# TMEM55A (Phosphatidylinositol-4,5-bisphosphate 4-phosphatase) in Gallus gallus [A0A1D5PD65]

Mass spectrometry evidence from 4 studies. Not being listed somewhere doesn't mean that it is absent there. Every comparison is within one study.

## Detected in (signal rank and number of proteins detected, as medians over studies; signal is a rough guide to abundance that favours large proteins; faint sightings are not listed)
  midbrain	rank 1500 of 5800 (1 study)
  brain	rank 2700 of 6300 (1 study)

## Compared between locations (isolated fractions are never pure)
  migrasomes (collagen) vs cell body, in Gallus gallus embryo cells: 1.6x higher (n=3)

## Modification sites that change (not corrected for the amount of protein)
  S33 phosphorylation (A0A1D5PD65): 4 h incubation at 37.8 °C vs diapause, in chicken embryos (blastoderm): 1.4x lower (n=3)